Rattus norvegicus Tmem161b – Transmembrane protein 161B [A0A8I5Y238]

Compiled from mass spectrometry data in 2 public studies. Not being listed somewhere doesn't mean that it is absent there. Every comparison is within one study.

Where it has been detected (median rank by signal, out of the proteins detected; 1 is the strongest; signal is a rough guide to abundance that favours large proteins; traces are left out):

- heart — no. 4500 of 6700 (1 study)
- INS-1E cells — no. 6100 of 10000 (1 study)

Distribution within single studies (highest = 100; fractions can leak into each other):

- fractions of INS-1E cells: membranes 100, whole 38, nucleus 24

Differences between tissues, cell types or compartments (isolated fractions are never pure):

- membrane fraction vs total lysate — Rattus norvegicus INS-1E cells — 2x higher (n=3)